## Staphylococcus aureus SAUSA300_2484 (Hydroxymethylglutaryl-CoA synthase)

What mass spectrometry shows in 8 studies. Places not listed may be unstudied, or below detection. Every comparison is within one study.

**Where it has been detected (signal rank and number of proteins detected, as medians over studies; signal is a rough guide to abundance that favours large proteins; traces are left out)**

• cultured cells | #170 of 1400 (7 studies, 120 to 270)

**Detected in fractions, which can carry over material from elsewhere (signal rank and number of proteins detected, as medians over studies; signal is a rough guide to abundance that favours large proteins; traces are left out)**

• cultured cells, cell surface | #110 of 560 (1 study)
• cultured cells, culture medium | #210 of 1400 (1 study)

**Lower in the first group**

• cefazolin (16 µg/mL) vs untreated — Staphylococcus aureus USA300 JE2 cultures in BHI broth — 1.8-fold (n=3)
• growth in milk vs growth on bovine serum — Staphylococcus aureus JE2 (MRSA) cultures grown on agar — 1.8-fold (n=5)